**BCAM1743 (Periplasmic solute-binding protein) in Burkholderia cenocepacia**

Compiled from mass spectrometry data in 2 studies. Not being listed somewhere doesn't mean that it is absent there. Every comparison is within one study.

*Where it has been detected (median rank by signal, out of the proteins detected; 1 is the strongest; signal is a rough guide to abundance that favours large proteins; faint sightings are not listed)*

- cultured cells	rank 920 of 2200 (2 studies, 700 to 1100)

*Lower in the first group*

- Burkholderia cenocepacia K56-2 whole cells grown in LB; pglL deletion vs wild type: 2.1-fold (n=5)
- Burkholderia cenocepacia K56-2 whole cells grown in LB; OGC deletion vs wild type: 2.5-fold (n=5)
- Burkholderia cenocepacia K56-2 whole cells grown in LB; pglL and OGC double deletion vs wild type: 2.2-fold (n=5)